**Oryza sativa Os01g0549400 (DEAD-box ATP-dependent RNA helicase 40) [Q5JKF2]**

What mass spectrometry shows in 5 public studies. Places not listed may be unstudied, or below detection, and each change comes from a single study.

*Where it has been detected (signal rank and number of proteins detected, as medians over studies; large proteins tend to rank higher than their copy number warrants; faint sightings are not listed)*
• leaf: #1400 of 6800 (4 studies, 1200 to 2400)
• leaf (Oryza sativa with Magnaporthe oryzae): #1200 of 2300 (1 study)
• shoot: #1700 of 4300 (1 study)
• shoot (Oryza sativa with Rhizoctonia solani): #1800 of 4300 (1 study)
• seed: #3000 of 6000 (1 study)

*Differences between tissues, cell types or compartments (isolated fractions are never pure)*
• seed vs leaf, in Oryza sativa: 3.2x lower (n=3)